== Cell-surface proteome changes in human fibroblasts infected with cytomegalovirus lacking UL148D ==

Telomerase-immortalized human foreskin fibroblasts were infected for 72 h with HCMV Merlin lacking the viral gene UL148D or with the wild-type virus. UL148D, like UL148, limits the amount of the sheddase ADAM17 at the cell surface, which spares ADAM17 substrates from cleavage. Surface glycoproteins were biotinylated and captured before analysis.

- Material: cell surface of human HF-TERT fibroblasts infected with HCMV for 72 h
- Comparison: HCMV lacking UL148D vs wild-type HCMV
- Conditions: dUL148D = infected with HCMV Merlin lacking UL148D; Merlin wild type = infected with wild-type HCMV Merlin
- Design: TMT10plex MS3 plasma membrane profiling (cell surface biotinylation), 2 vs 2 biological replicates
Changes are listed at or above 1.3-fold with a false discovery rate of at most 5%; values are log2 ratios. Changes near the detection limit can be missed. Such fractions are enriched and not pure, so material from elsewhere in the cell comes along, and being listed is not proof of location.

Of 1715 proteins tested, none was higher and 6 lower in “dUL148D” than in “Merlin wild type”.

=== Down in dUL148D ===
- NRG1: -1.6
- TNFRSF1B: -1.1
- JAG1: -1.1
- NEO1: -0.8
- SEMA7A: -0.8
- VASN: -0.8

All six proteins that pass the test fall, and several are membrane proteins shed by ADAM17, including TNFR2, jagged-1, neuregulin-1 and vasorin. The effect of losing UL148D alone is milder than losing both viral genes.